Arabidopsis thaliana DPMS1 (Dolichol-phosphate mannosyltransferase subunit 1)

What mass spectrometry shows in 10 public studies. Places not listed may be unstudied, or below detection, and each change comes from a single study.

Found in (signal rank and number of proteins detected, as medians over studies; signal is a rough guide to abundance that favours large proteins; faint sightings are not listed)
• leaf: no. 2000 of 4300 (1 study)
• seed: no. 3000 of 7800 (1 study)
• root: no. 2800 of 6600 (5 studies, 1600 to 3700)
• whole plant: no. 5500 of 8500 (2 studies, 4400 to 6600)

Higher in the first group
• pNHP1 line vs wild type [leaves of 28-day-old Arabidopsis thaliana plants]: 5.2× (n=3)
• pNHP2 line vs wild type [leaves of 28-day-old Arabidopsis thaliana plants]: 6.1× (n=3)

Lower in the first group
• carbon starvation vs control with carbon [Arabidopsis thaliana Col-0 plants]: 2.1× (n=4)